# Ubiquitin carboxyl-terminal hydrolase 23 (UBP23) in Arabidopsis thaliana

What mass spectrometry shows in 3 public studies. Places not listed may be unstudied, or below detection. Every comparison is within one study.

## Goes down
  Arabidopsis thaliana Col-0 plants | nitrogen starvation vs control with nitrogen | 10x (n=4)
  Arabidopsis thaliana plants | nitrogen starvation vs control with nitrogen, in atg7 knockout | quantified only in atg7 control (n=4)
  Arabidopsis thaliana plants | nitrogen starvation vs control with nitrogen, in atg8 nine-gene mutant | quantified only in atg8 control (n=4)

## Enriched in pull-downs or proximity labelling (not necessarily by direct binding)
  anti-GFP pull-downs from nuclear extracts of induced inflorescences of Arabidopsis thaliana pSPL:SPL-GFP pAP1:AP1-GR ap1 cal plants at 9 days after induction vs nuclear extracts of induced inflorescences of Arabidopsis thaliana pSPL:SPL-GFP pAP1:AP1-GR ap1 cal plants at 9 days after induction | SPL-GFP anti-GFP pull-down vs input | 4.2x (n=4)
  GFP-trap pull-downs from nuclei of Arabidopsis thaliana shoot tissue | CHR4 pull-down vs YFP alone | 4.3x (n=3)
  GFP-trap pull-downs from nuclei of Arabidopsis thaliana shoot tissue | AP1 pull-down vs YFP alone | quantified only in AP1 bait (n=3)